== Sus scrofa Guanine nucleotide-binding protein G(o) subunit alpha (GNAO1) ==

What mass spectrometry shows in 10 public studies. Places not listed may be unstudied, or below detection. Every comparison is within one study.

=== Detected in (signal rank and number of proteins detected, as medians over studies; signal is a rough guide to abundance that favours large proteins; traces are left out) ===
  caudate nucleus	rank 37 of 5100 (1 study)
  cerebral cortex	rank 47 of 4600 (1 study)
  pituitary gland	rank 140 of 6400 (1 study)
  distal colon	rank 970 of 3200 (1 study)
  heart	rank 960 of 2400 (1 study)
  small intestine submucosa	rank 760 of 1300 (1 study)
  cecum	rank 1500 of 3500 (1 study)
  stomach pylorus	rank 1400 of 3000 (1 study)
  pancreas	rank 2100 of 6500 (2 studies, 2100 to 2200)
  duodenum	rank 1800 of 3500 (1 study)
  heart left ventricle	rank 2100 of 3500 (1 study)
  anterior pituitary cells	rank 3000 of 6400 (1 study)
  proximal colon	rank 2300 of 3500 (1 study)
  jejunum	rank 2400 of 3500 (1 study)

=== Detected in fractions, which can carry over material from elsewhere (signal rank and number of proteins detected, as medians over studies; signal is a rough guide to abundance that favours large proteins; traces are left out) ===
  gastric parietal cells, tubulovesicles	rank 290 of 2400 (1 study)
  gastric parietal cells, stimulation-associated vesicles	rank 360 of 2400 (1 study)

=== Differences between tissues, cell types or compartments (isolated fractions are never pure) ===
  gastrointestinal mucus of adult pig; jejunum vs proximal colon: 1.5× lower (n=3)